== Bos taurus BHMT (Betaine--homocysteine S-methyltransferase 1) ==

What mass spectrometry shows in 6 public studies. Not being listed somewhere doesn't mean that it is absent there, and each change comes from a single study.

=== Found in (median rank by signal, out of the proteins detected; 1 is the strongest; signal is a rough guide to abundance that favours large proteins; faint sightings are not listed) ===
liver: no. 48 of 720 (1 study)
blood serum: no. 130 of 400 (1 study)
rumen wall: no. 260 of 560 (1 study)
sperm: no. 790 of 2100 (2 studies, 640 to 950)

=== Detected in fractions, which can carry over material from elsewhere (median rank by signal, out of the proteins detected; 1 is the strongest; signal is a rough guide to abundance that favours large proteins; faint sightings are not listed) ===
liver, membranes: no. 71 of 1000 (1 study)
fetal bovine serum, small extracellular vesicles: no. 120 of 800 (1 study)

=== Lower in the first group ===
heat inactivation after EV depletion vs no heat inactivation [small extracellular vesicles isolated by ultracentrifugation from foetal bovine serum]: 1.9x (n=3)